## Pseudomonas putida argC2 (N-acetyl-gamma-glutamyl-phosphate reductase 2)

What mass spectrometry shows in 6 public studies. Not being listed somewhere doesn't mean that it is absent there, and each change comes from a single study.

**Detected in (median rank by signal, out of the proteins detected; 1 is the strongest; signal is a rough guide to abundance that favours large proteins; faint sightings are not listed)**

  cultured cells: rank 1100 of 1900 (4 studies, 860 to 1200)

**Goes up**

  CRISPRi of PP_0226, PP_0597, PP_4678 vs control strain, in Pseudomonas putida KT2440 cultures: 23× (n=3)
  50 uM PQQ vs DMSO, start-phase culture, in Pseudomonas putida KT2440 cells: 1.8× (n=4)

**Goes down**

  p-coumarate added to D-alanine and L-malate vs D-alanine and L-malate alone, in engineered Pseudomonas putida KT2440 strain grown in M9 minimal medium: quantified only in alanine + malate (n=3)
  isoprenol vs no isoprenol, in Pseudomonas putida KT2440 strain HGL0496 cultured in M9 glucose medium: 8× (n=3)
  isoprenol vs no isoprenol, in Pseudomonas putida KT2440 strain HGL0500 cultured in M9 glucose medium: 6.2× (n=3)
  acetate vs glucose as carbon source, in Pseudomonas putida KT2440 wild-type strain cultures: quantified only in WT glucose (n=3)
  24 h vs 8 h in deepwell plates, in Pseudomonas putida KT2440 engineered strain 2595: 1.9× (n=3)
  48 h vs 8 h in deepwell plates, in Pseudomonas putida KT2440 engineered strain 2595: 1.8× (n=3)
  24 h vs 8 h in tubes, in Pseudomonas putida KT2440 engineered strain 2595: 3× (n=3)
  48 h vs 8 h in tubes, in Pseudomonas putida KT2440 engineered strain 2595: 8.1× (n=3)
  CRISPRi of PP_0812, PP_0815 vs control strain, in Pseudomonas putida KT2440 isoprenol-producing CRISPRi strains: 5.7× (n=3)
  CRISPRi of PP_0812, PP_1769 vs control strain, in Pseudomonas putida KT2440 isoprenol-producing CRISPRi strains: 3.4× (n=3)